**PP_2947 (Transcriptional regulator MvaT, P16 subunit, putative), Pseudomonas putida**

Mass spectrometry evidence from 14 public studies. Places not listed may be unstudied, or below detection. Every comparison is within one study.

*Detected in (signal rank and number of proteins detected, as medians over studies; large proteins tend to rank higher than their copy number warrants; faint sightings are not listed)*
  cultured cells: #400 of 2000 (14 studies, middle half 360 to 540)

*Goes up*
  engineered Pseudomonas putida KT2440 strain 2162 cells; gacA deletion vs parent strain: 1.7× (n=4)
  Pseudomonas putida KT2440 engineered strain 2595; 48 h vs 8 h in deepwell plates: 1.7× (n=3)
  Pseudomonas putida KT2440 cells in early exponential growth; 30 mM NaF vs no NaF in PP_3125 deletion: 1.9× (n=3)
  Pseudomonas putida KT2440 cells in early exponential growth; 0.2 mM NaF vs no NaF in crcB deletion: 1.5× (n=3)